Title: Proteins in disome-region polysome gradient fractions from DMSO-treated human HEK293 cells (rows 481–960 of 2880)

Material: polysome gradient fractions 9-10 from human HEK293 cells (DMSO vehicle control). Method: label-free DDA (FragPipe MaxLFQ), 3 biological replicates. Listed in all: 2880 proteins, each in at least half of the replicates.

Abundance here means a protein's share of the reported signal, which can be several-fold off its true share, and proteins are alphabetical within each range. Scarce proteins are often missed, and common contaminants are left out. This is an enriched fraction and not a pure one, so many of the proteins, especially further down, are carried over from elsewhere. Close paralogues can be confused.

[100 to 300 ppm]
Aladin (AAAS)
Double-stranded RNA-specific adenosine deaminase (ADAR)
Fructose-bisphosphate aldolase C (ALDOC)
THO complex subunit 4 (ALYREF)
AP-2 complex subunit alpha-2 (AP2A2)
AP-2 complex subunit beta (AP2B1)
AP-2 complex subunit mu (AP2M1)
MICOS complex subunit MIC27 (APOOL)
Rho guanine nucleotide exchange factor 2 (ARHGEF2)
AT-rich interactive domain-containing protein 1A (ARID1A)
Activating signal cointegrator 1 complex subunit 3 (ASCC3)
Outer mitochondrial transmembrane helix translocase (ATAD1)
Sodium/potassium-transporting ATPase subunit alpha-1 (ATP1A1)
ATP synthase F(1) complex subunit delta, mitochondrial (ATP5F1D)
V-type proton ATPase subunit d 1 (ATP6V0D1)
V-type proton ATPase subunit B, brain isoform (ATP6V1B2)
V-type proton ATPase subunit H (ATP6V1H)
Bcl-2-associated transcription factor 1 (BCLAF1)
Ribosome biogenesis protein BOP1 (BOP1)
Ribosome biogenesis protein BRX1 homolog (BRIX1)
Bystin (BYSL)
Complement component 1 Q subcomponent-binding protein, mitochondrial (C1QBP)
Calnexin (CANX)
T-complex protein 1 subunit zeta (CCT6A)
CD2 antigen cytoplasmic tail-binding protein 2 (CD2BP2)
Cell division cycle 5-like protein (CDC5L)
Cyclin-dependent kinase 5 (CDK5)
Chromodomain-helicase-DNA-binding protein 1-like (CHD1L)
Chromodomain-helicase-DNA-binding protein 4 (CHD4)
Chromatin target of PRMT1 protein (CHTOP)
Probable cytosolic iron-sulfur protein assembly protein CIAO1 (CIAO1)
ATP-dependent Clp protease proteolytic subunit, mitochondrial (CLPP)
Lipid scramblase CLPTM1L (CLPTM1L)
Protein CMSS1 (CMSS1)
CCR4-NOT transcription complex subunit 1 (CNOT1)
CCR4-NOT transcription complex subunit 2 (CNOT2)
2-methoxy-6-polyprenyl-1,4-benzoquinol methylase, mitochondrial (COQ5)
Crooked neck-like protein 1 (CRNKL1)
Casein kinase II subunit beta (CSNK2B)
Cytoplasmic FMR1-interacting protein 1 (CYFIP1)
ATP-dependent RNA helicase DDX24 (DDX24)
ATP-dependent DNA helicase DDX31 (DDX31)
ATP-dependent RNA helicase DDX54 (DDX54)
ATP-dependent RNA helicase DDX55 (DDX55)
Derlin-1 (DERL1)
7-dehydrocholesterol reductase (DHCR7)
Endoribonuclease Dicer (DICER1)
DnaJ homolog subfamily B member 6 (DNAJB6)
DnaJ homolog subfamily C member 11 (DNAJC11)
Cytoplasmic dynein 1 light intermediate chain 1 (DYNC1LI1)
Probable rRNA-processing protein EBP2 (EBNA1BP2)
Elongation factor 1-beta (EEF1B2)
EH domain-containing protein 1 (EHD1)
Etoposide-induced protein 2.4 homolog (EI24)
Eukaryotic translation initiation factor 3 subunit F (EIF3F)
Eukaryotic translation initiation factor 4 gamma 1 (EIF4G1)
Eukaryotic translation initiation factor 4 gamma 2 (EIF4G2)
ELAV-like protein 1 (ELAVL1)
Separin (ESPL1)
Exocyst complex component 2 (EXOC2)
Exocyst complex component 5 (EXOC5)
Exocyst complex component 7 (EXOC7)
Ezrin (EZR)
FAS-associated factor 2 (FAF2)
Fatty acyl-CoA reductase 1 (FAR1)
Fatty acid synthase (FASN)
FAST kinase domain-containing protein 2, mitochondrial (FASTKD2)
FAST kinase domain-containing protein 5, mitochondrial (FASTKD5)
Peptidyl-prolyl cis-trans isomerase FKBP4 (FKBP4)
Flotillin-1 (FLOT1)
Protein furry homolog-like (FRYL)
pre-rRNA 2'-O-ribose RNA methyltransferase FTSJ3 (FTSJ3)
GTPase-activating protein and VPS9 domain-containing protein 1 (GAPVD1)
Transcriptional repressor p66-beta (GATAD2B)
Gem-associated protein 6 (GEMIN6)
Gem-associated protein 7 (GEMIN7)
Vitamin K-dependent gamma-carboxylase (GGCX)
mRNA export factor GLE1 (GLE1)
Cytokine-like nuclear factor N-PAC (GLYR1)
Guanine nucleotide-binding protein-like 1 (GNL1)
Glutathione S-transferase P (GSTP1)
General transcription factor 3C polypeptide 2 (GTF3C2)
Histone H4 (H4C1)
Histone deacetylase 2 (HDAC2)
Vigilin (HDLBP)
Lymphoid-specific helicase (HELLS)
E3 ISG15--protein ligase HERC5 (HERC5)
Helicase-like transcription factor (HLTF)
Heterogeneous nuclear ribonucleoproteins A2/B1 (HNRNPA2B1)
Heterogeneous nuclear ribonucleoprotein D-like (HNRNPDL)
E3 ubiquitin-protein ligase HUWE1 (HUWE1)
Protein-S-isoprenylcysteine O-methyltransferase (ICMT)
Interleukin enhancer-binding factor 3 (ILF3)
Integrator complex subunit 10 (INTS10)
Integrator complex subunit 7 (INTS7)
Importin-4 (IPO4)
Importin-5 (IPO5)
Importin subunit beta-1 (KPNB1)
KRR1 small subunit processome component homolog (KRR1)
Keratin, type II cytoskeletal 8 (KRT8)
La-related protein 7 (LARP7)
L-lactate dehydrogenase A chain (LDHA)
Leukocyte receptor cluster member 8 (LENG8)
Galectin-3-binding protein (LGALS3BP)
Lamin-B1 (LMNB1)
Endoplasmic reticulum junction formation protein lunapark (LNPK)
Lon protease homolog, mitochondrial (LONP1)
Lysophosphatidylcholine acyltransferase 1 (LPCAT1)
Leucine-rich PPR motif-containing protein, mitochondrial (LRPPRC)
Leucine-rich repeat-containing protein 40 (LRRC40)
Melanoma-associated antigen D1 (MAGED1)
Melanoma-associated antigen D2 (MAGED2)
Microtubule-associated protein 1S (MAP1S)
Dual specificity mitogen-activated protein kinase kinase 7 (MAP2K7)
MAP7 domain-containing protein 1 (MAP7D1)
Microtubule-associated protein RP/EB family member 2 (MAPRE2)
DNA replication licensing factor MCM3 (MCM3)
DNA replication licensing factor MCM4 (MCM4)
Mediator of DNA damage checkpoint protein 1 (MDC1)
Proliferation marker protein Ki-67 (MKI67)
Large ribosomal subunit protein uL10m (MRPL10)
Large ribosomal subunit protein uL11m (MRPL11)
Large ribosomal subunit protein uL14m (MRPL14)
Large ribosomal subunit protein bL21m (MRPL21)
Large ribosomal subunit protein uL23m (MRPL23)
Large ribosomal subunit protein mL41 (MRPL41)
Large ribosomal subunit protein mL48 (MRPL48)
Large ribosomal subunit protein mL49 (MRPL49)
Small ribosomal subunit protein uS2m (MRPS2)
Small ribosomal subunit protein mS23 (MRPS23)
Metastasis-associated protein MTA1 (MTA1)
Protein LYRIC (MTDH)
C-1-tetrahydrofolate synthase, cytoplasmic (MTHFD1)
Poly(A) RNA polymerase, mitochondrial (MTPAP)
Exosome RNA helicase MTR4 (MTREX)
E3 ubiquitin-protein ligase MYCBP2 (MYCBP2)
Unconventional myosin-Va (MYO5A)
Nucleosome assembly protein 1-like 1 (NAP1L1)
Condensin-2 complex subunit D3 (NCAPD3)
Condensin complex subunit 2 (NCAPH)
Nuclear cap-binding protein subunit 1 (NCBP1)
Nucleoporin NDC1 (NDC1)
Cytochrome c oxidase subunit NDUFA4 (NDUFA4)
NADH dehydrogenase [ubiquinone] iron-sulfur protein 4, mitochondrial (NDUFS4)
NADH dehydrogenase [ubiquinone] iron-sulfur protein 7, mitochondrial (NDUFS7)
NADH dehydrogenase [ubiquinone] flavoprotein 2, mitochondrial (NDUFV2)
Neurofibromin (NF1)
NF-kappa-B-repressing factor (NKRF)
60S ribosomal export protein NMD3 (NMD3)
Nucleoside diphosphate kinase A (NME1)
Nucleolar protein 14 (NOP14)
Nucleolar protein 9 (NOP9)
Ribosome biogenesis protein NSA2 homolog (NSA2)
Cancer-related nucleoside-triphosphatase (NTPCR)
Nuclear pore complex protein Nup133 (NUP133)
Nucleoporin NUP188 (NUP188)
Origin recognition complex subunit 3 (ORC3)
Mitochondrial inner membrane protein OXA1L (OXA1L)
Polyadenylate-binding protein 3 (PABPC3)
Proliferating cell nuclear antigen (PCNA)
Pyruvate dehydrogenase E1 component subunit beta, mitochondrial (PDHB)
Pescadillo homolog (PES1)
ATP-dependent 6-phosphofructokinase, muscle type (PFKM)
Profilin-1 (PFN1)
PHD finger-like domain-containing protein 5A (PHF5A)
DNA polymerase alpha catalytic subunit (POLA1)
DNA-directed RNA polymerase, mitochondrial (POLRMT)
5'-AMP-activated protein kinase catalytic subunit alpha-1 (PRKAA1)
Proteasome subunit alpha type-4 (PSMA4)
Proteasome subunit alpha type-5 (PSMA5)
26S proteasome regulatory subunit 4 (PSMC1)
26S proteasome regulatory subunit 10B (PSMC6)
26S proteasome non-ATPase regulatory subunit 1 (PSMD1)
26S proteasome non-ATPase regulatory subunit 11 (PSMD11)
26S proteasome non-ATPase regulatory subunit 14 (PSMD14)
26S proteasome non-ATPase regulatory subunit 4 (PSMD4)
Transcriptional activator protein Pur-alpha (PURA)
Periodic tryptophan protein 1 homolog (PWP1)
Pyrroline-5-carboxylate reductase 2 (PYCR2)
RNA-binding protein Raly (RALY)
Ran GTPase-activating protein 1 (RANGAP1)
Probable arginine--tRNA ligase, mitochondrial (RARS2)
RNA-binding protein 15 (RBM15)
DNA-binding protein REPIN1 (REPIN1)
Replication factor C subunit 3 (RFC3)
E3 ubiquitin-protein ligase RNF213 (RNF213)
Dolichyl-diphosphooligosaccharide--protein glycosyltransferase subunit 1 (RPN1)
Regulation of nuclear pre-mRNA domain-containing protein 1A (RPRD1A)
RRP12-like protein (RRP12)
RNA-splicing ligase RtcB homolog (RTCB)
AP-4 complex accessory subunit RUSC1 (RUSC1)
Splicing factor, arginine/serine-rich 19 (SCAF1)
Syndecan-1 (SDC1)
Protein transport protein Sec16A (SEC16A)
Protein transport protein Sec61 subunit alpha isoform 1 (SEC61A1)
Splicing factor 3A subunit 1 (SF3A1)
Splicing factor 3B subunit 2 (SF3B2)
Sideroflexin-4 (SFXN4)
Superkiller complex protein 3 (SKIC3)
Tricarboxylate transport protein, mitochondrial (SLC25A1)
Solute carrier family 35 member E1 (SLC35E1)
Schlafen family member 11 (SLFN11)
SWI/SNF-related matrix-associated actin-dependent regulator of chromatin subfamily B member 1 (SMARCB1)
SWI/SNF complex subunit SMARCC2 (SMARCC2)
Structural maintenance of chromosomes protein 1A (SMC1A)
Structural maintenance of chromosomes protein 3 (SMC3)
U2 small nuclear ribonucleoprotein A' (SNRPA1)
Small nuclear ribonucleoprotein-associated proteins B and B' (SNRPB)
Sorting nexin-2 (SNX2)
Protein SON (SON)
Sequestosome-1 (SQSTM1)
Serine/arginine repetitive matrix protein 1 (SRRM1)
Serine/arginine-rich splicing factor 6 (SRSF6)
Lupus La protein (SSB)
Single-stranded DNA-binding protein, mitochondrial (SSBP1)
Double-stranded RNA-binding protein Staufen homolog 2 (STAU2)
Stomatin (STOM)
Sulfotransferase 1A1 (SULT1A1)
TAF6-like RNA polymerase II p300/CBP-associated factor-associated factor 65 kDa subunit 6L (TAF6L)
FAST kinase domain-containing protein 4 (TBRG4)
T-complex protein 1 subunit alpha (TCP1)
Protein THEM6 (THEM6)
Putative divalent cation/proton antiporter TMEM165 (TMEM165)
Transmembrane protein 263 (TMEM263)
Transmembrane protein 43 (TMEM43)
Protein O-mannosyl-transferase TMTC3 (TMTC3)
Mitochondrial import receptor subunit TOM22 homolog (TOMM22)
DNA topoisomerase 2-alpha (TOP2A)
Tripeptidyl-peptidase 2 (TPP2)
Transformer-2 protein homolog beta (TRA2B)
TraB domain-containing protein (TRABD)
Transcription termination factor 2 (TTF2)
Gamma-tubulin complex component 2 (TUBGCP2)
Gamma-tubulin complex component 3 (TUBGCP3)
Ubiquitin-like modifier-activating enzyme 1 (UBA1)
Ubiquitin-protein ligase E3C (UBE3C)
E3 ubiquitin-protein ligase UBR4 (UBR4)
Ubiquitin carboxyl-terminal hydrolase isozyme L1 (UCHL1)
Protein unc-45 homolog A (UNC45A)
Cytochrome b-c1 complex subunit 1, mitochondrial (UQCRC1)
General vesicular transport factor p115 (USO1)
Ubiquitin carboxyl-terminal hydrolase 24 (USP24)
Transitional endoplasmic reticulum ATPase (VCP)
Vacuolar protein sorting-associated protein 33B (VPS33B)
Vacuolar protein sorting-associated protein 52 homolog (VPS52)
WD repeat-containing protein 18 (WDR18)
Exportin-5 (XPO5)
5'-3' exoribonuclease 2 (XRN2)
Protein YIF1B (YIF1B)
14-3-3 protein zeta/delta (YWHAZ)
Zinc finger CCHC domain-containing protein 3 (ZCCHC3)
Protein ZNRD2 (ZNRD2)

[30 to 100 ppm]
Protein AAR2 homolog (AAR2)
Acyl-coenzyme A thioesterase 9, mitochondrial (ACOT9)
Proteasomal ubiquitin receptor ADRM1 (ADRM1)
Acylglycerol kinase, mitochondrial (AGK)
Adenosylhomocysteinase (AHCY)
Adenylate kinase 4, mitochondrial (AK4)
A-kinase anchor protein 8 (AKAP8)
AP-2 complex subunit alpha-1 (AP2A1)
AP-3 complex subunit mu-1 (AP3M1)
RNA helicase aquarius (AQR)
ADP-ribosylation factor 3 (ARF3)
Brefeldin A-inhibited guanine nucleotide-exchange protein 1 (ARFGEF1)
Rho GDP-dissociation inhibitor 1 (ARHGDIA)
V-type proton ATPase 116 kDa subunit a 1 (ATP6V0A1)
V-type proton ATPase catalytic subunit A (ATP6V1A)
Ataxin-10 (ATXN10)
RecQ-like DNA helicase BLM (BLM)
Fanconi anemia group J protein (BRIP1)
UPF0669 protein C6orf120 (C6orf120)
Calreticulin (CALR)
Chromobox protein homolog 6 (CBX6)
Cell cycle and apoptosis regulator protein 2 (CCAR2)
T-complex protein 1 subunit theta (CCT8)
Cyclin-dependent kinase 2 (CDK2)
Centrosomal protein of 78 kDa (CEP78)
Ceramide synthase 1 (CERS1)
Chromodomain-helicase-DNA-binding protein 8 (CHD8)
Protein CIP2A (CIP2A)
Cytoskeleton-associated protein 5 (CKAP5)
CLIP-associating protein 2 (CLASP2)
ATP-dependent clpX-like chaperone, mitochondrial (CLPX)
Metal transporter CNNM3 (CNNM3)
CCR4-NOT transcription complex subunit 11 (CNOT11)
CCR4-NOT transcription complex subunit 7 (CNOT7)
Citrate synthase, mitochondrial (CS)
Dynactin subunit 1 (DCTN1)
ATP-dependent RNA helicase DDX1 (DDX1)
ATP-dependent RNA helicase DDX18 (DDX18)
Probable ATP-dependent RNA helicase DDX28 (DDX28)
ATP-dependent RNA helicase DDX39A (DDX39A)
Probable ATP-dependent RNA helicase DDX41 (DDX41)
Protein diaphanous homolog 3 (DIAPH3)
Exosome complex exonuclease RRP44 (DIS3)
Dynein axonemal assembly factor 5 (DNAAF5)
Zinc finger protein ubi-d4 (DPF2)
Desmoglein-2 (DSG2)
Desmoplakin (DSP)
Dystrobrevin alpha (DTNA)
Dual specificity protein phosphatase 12 (DUSP12)
Ethylmalonyl-CoA decarboxylase (ECHDC1)
Elongation factor 1-delta (EEF1D)
Histone-lysine N-methyltransferase EHMT1 (EHMT1)
Eukaryotic translation initiation factor 3 subunit H (EIF3H)
Eukaryotic translation initiation factor 3 subunit L (EIF3L)
Eukaryotic translation initiation factor 5A-1 (EIF5A)
Epiplakin (EPPK1)
Eukaryotic peptide chain release factor subunit 1 (ETF1)
Exocyst complex component 4 (EXOC4)
Exocyst complex component 6B (EXOC6B)
Filamin-A (FLNA)
Protein FRG1 (FRG1)
RNA-binding protein FUS (FUS)
Ras GTPase-activating protein-binding protein 1 (G3BP1)
Neutral alpha-glucosidase AB (GANAB)
Transcriptional repressor p66-alpha (GATAD2A)
Golgi-specific brefeldin A-resistance guanine nucleotide exchange factor 1 (GBF1)
2-amino-3-ketobutyrate coenzyme A ligase, mitochondrial (GCAT)
Gem-associated protein 5 (GEMIN5)
Glutamate dehydrogenase 1, mitochondrial (GLUD1)
Guanine nucleotide-binding protein-like 3-like protein (GNL3L)
Golgi pH regulator A (GPR89A)
Glutathione S-transferase kappa 1 (GSTK1)
General transcription factor 3C polypeptide 3 (GTF3C3)
General transcription factor 3C polypeptide 4 (GTF3C4)
General transcription factor 3C polypeptide 5 (GTF3C5)
Histone H1.3 (H1-3)
E3 ubiquitin-protein ligase HERC2 (HERC2)
Huntingtin-interacting protein 1 (HIP1)
HLA class I histocompatibility antigen, C alpha chain (HLA-C)
Heterogeneous nuclear ribonucleoprotein A/B (HNRNPAB)
BLOC-2 complex member HPS6 (HPS6)
3-hydroxyacyl-CoA dehydrogenase type-2 (HSD17B10)
Hydroxysteroid dehydrogenase-like protein 2 (HSDL2)
Heat shock 70 kDa protein 4 (HSPA4)
Isocitrate dehydrogenase [NAD] subunit beta, mitochondrial (IDH3B)
IQ calmodulin-binding motif-containing protein 1 (IQCB1)
Ras GTPase-activating-like protein IQGAP3 (IQGAP3)
Inositol 1,4,5-trisphosphate-gated calcium channel ITPR2 (ITPR2)
Junction plakoglobin (JUP)
Far upstream element-binding protein 2 (KHSRP)
Importin subunit alpha-7 (KPNA6)
Kinectin (KTN1)
La-related protein 4 (LARP4)
Large subunit GTPase 1 homolog (LSG1)
Microtubule-associated protein 4 (MAP4)
Target of rapamycin complex 2 subunit MAPKAP1 (MAPKAP1)
MAP/microtubule affinity-regulating kinase 4 (MARK4)
DNA replication licensing factor MCM5 (MCM5)
Malate dehydrogenase, cytoplasmic (MDH1)
7SK snRNA methylphosphate capping enzyme (MEPCE)
Ribosome assembly protein METTL17, mitochondrial (METTL17)
Mitofusin-2 (MFN2)
E3 ubiquitin-protein ligase MIB1 (MIB1)
MMS19 nucleotide excision repair protein homolog (MMS19)
Multiple myeloma tumor-associated protein 2 (MMTAG2)
rRNA methyltransferase 3, mitochondrial (MRM3)
Large ribosomal subunit protein uL18m (MRPL18)
Large ribosomal subunit protein mL40 (MRPL40)
Large ribosomal subunit protein mL43 (MRPL43)
Large ribosomal subunit protein mL46 (MRPL46)
Large ribosomal subunit protein mL53 (MRPL53)
Large ribosomal subunit protein mL62 (MRPL58)
Small ribosomal subunit protein bS16m (MRPS16)
Small ribosomal subunit protein mS40 (MRPS18B)
Small ribosomal subunit protein mS35 (MRPS35)
Myosin light polypeptide 6 (MYL6)
Nuclear autoantigenic sperm protein (NASP)
Probable N-acetyltransferase 14 (NAT14)
Nuclear cap-binding protein subunit 3 (NCBP3)
NADH dehydrogenase [ubiquinone] 1 alpha subcomplex subunit 13 (NDUFA13)
NADH dehydrogenase [ubiquinone] iron-sulfur protein 3, mitochondrial (NDUFS3)
NADH dehydrogenase [ubiquinone] iron-sulfur protein 6, mitochondrial (NDUFS6)
Ribosome quality control complex subunit NEMF (NEMF)
Nucleolus and neural progenitor protein (NEPRO)
Nipped-B-like protein (NIPBL)
NF-kappa-B-activating protein (NKAP)
Nucleolar complex protein 2 homolog (NOC2L)
Nucleolar complex protein 4 homolog (NOC4L)
Nucleolar MIF4G domain-containing protein 1 (NOM1)
Nucleolar protein 56 (NOP56)
Vesicle-fusing ATPase (NSF)
Nuclear pore glycoprotein p62 (NUP62)
Nuclear pore complex protein Nup88 (NUP88)
Nuclear pore complex protein Nup98-Nup96 (NUP98)
Origin recognition complex subunit 4 (ORC4)
Origin recognition complex subunit 5 (ORC5)
Protein disulfide-isomerase (P4HB)
Protein-arginine deiminase type-2 (PADI2)
Bifunctional phosphoribosylaminoimidazole carboxylase/phosphoribosylaminoimidazole succinocarboxamide synthetase (PAICS)
PCI domain-containing protein 2 (PCID2)
Protein RRP5 homolog (PDCD11)
Programmed cell death protein 6 (PDCD6)
Programmed cell death 6-interacting protein (PDCD6IP)
Protein pelota homolog (PELO)
Peroxisomal ATPase PEX1 (PEX1)
Peroxisomal membrane protein 11B (PEX11B)
ATP-dependent 6-phosphofructokinase, liver type (PFKL)
Phosphoglycerate mutase 1 (PGAM1)
Phosphoglycerate kinase 1 (PGK1)
Histone lysine demethylase PHF8 (PHF8)
Phosphoinositide 3-kinase regulatory subunit 4 (PIK3R4)
Plakophilin-4 (PKP4)
Procollagen-lysine,2-oxoglutarate 5-dioxygenase 1 (PLOD1)
Plastin-3 (PLS3)
DNA polymerase epsilon catalytic subunit A (POLE)
DNA-directed RNA polymerase II subunit RPB2 (POLR2B)
Peptidyl-prolyl cis-trans isomerase E (PPIE)
Peptidyl-prolyl cis-trans isomerase G (PPIG)
Serine/threonine-protein phosphatase 2A 56 kDa regulatory subunit delta isoform (PPP2R5D)
Peroxiredoxin-2 (PRDX2)
Thioredoxin-dependent peroxide reductase, mitochondrial (PRDX3)
Mitochondrial ribonuclease P catalytic subunit (PRORP)
Proteasome subunit alpha type-6 (PSMA6)
Proteasome subunit beta type-1 (PSMB1)
Proteasome subunit beta type-6 (PSMB6)
26S proteasome non-ATPase regulatory subunit 13 (PSMD13)
Pyrroline-5-carboxylate reductase 1, mitochondrial (PYCR1)
RAF proto-oncogene serine/threonine-protein kinase (RAF1)
Putative RNA-binding protein 15B (RBM15B)
RNA-binding motif protein, X chromosome (RBMX)
Telomere-associated protein RIF1 (RIF1)
Ribosomal protein uL30-like (RPL7L1)
SAP domain-containing ribonucleoprotein (SARNP)
Sec1 family domain-containing protein 1 (SCFD1)
N-terminal kinase-like protein (SCYL1)
Syntenin-1 (SDCBP)
Protein SEC13 homolog (SEC13)
Vesicle-trafficking protein SEC22b (SEC22B)
Translocation protein SEC63 homolog (SEC63)
Sestrin-2 (SESN2)
Splicing factor 3A subunit 3 (SF3A3)
Splicing factor, proline- and glutamine-rich (SFPQ)
Superkiller complex protein 8 (SKIC8)
Solute carrier family 25 member 33 (SLC25A33)
Sphingomyelin phosphodiesterase 4 (SMPD4)
U2 small nuclear ribonucleoprotein B'' (SNRPB2)
Superoxide dismutase [Cu-Zn] (SOD1)
Serine palmitoyltransferase 1 (SPTLC1)
Signal recognition particle 14 kDa protein (SRP14)
Signal recognition particle receptor subunit alpha (SRPRA)
Serine/arginine-rich splicing factor 5 (SRSF5)
FACT complex subunit SSRP1 (SSRP1)
SUN domain-containing protein 2 (SUN2)
FACT complex subunit SPT16 (SUPT16H)
Symplekin (SYMPK)
TAR DNA-binding protein 43 (TARDBP)
Threonine--tRNA ligase 1, cytoplasmic (TARS1)
TBC1 domain family member 10B (TBC1D10B)
Treacle protein (TCOF1)
Telomere length regulation protein TEL2 homolog (TELO2)
Transketolase (TKT)
Transmembrane 9 superfamily member 3 (TM9SF3)
Transmembrane protein 11, mitochondrial (TMEM11)
Transmembrane protein 214 (TMEM214)
Lamina-associated polypeptide 2, isoform alpha (TMPO)
Mitochondrial import receptor subunit TOM40 homolog (TOMM40)
Translocating chain-associated membrane protein 1 (TRAM1)
Triadin (TRDN)
Transformation/transcription domain-associated protein (TRRAP)
Tuberin (TSC2)
Pre-rRNA-processing protein TSR1 homolog (TSR1)
Dual specificity protein kinase TTK (TTK)
Tubulin monoglutamylase TTLL4 (TTLL4)
Tubulin beta-2A chain (TUBB2A)
Splicing factor U2AF 65 kDa subunit (U2AF2)
E3 UFM1-protein ligase 1 (UFL1)
Ubiquitin carboxyl-terminal hydrolase 42 (USP42)
Small subunit processome component 20 homolog (UTP20)
Utrophin (UTRN)
Protein VAC14 homolog (VAC14)
Vacuolar protein sorting-associated protein 16 homolog (VPS16)
Vacuolar protein sorting-associated protein 51 homolog (VPS51)
Vacuolar protein sorting-associated protein 53 homolog (VPS53)
tRNA (34-2'-O)-methyltransferase regulator WDR6 (WDR6)
YTH domain-containing family protein 2 (YTHDF2)
Zinc finger C3H1 domain-containing protein (ZFC3H1)
Zinc finger MYM-type protein 4 (ZMYM4)
Zinc finger protein 638 (ZNF638)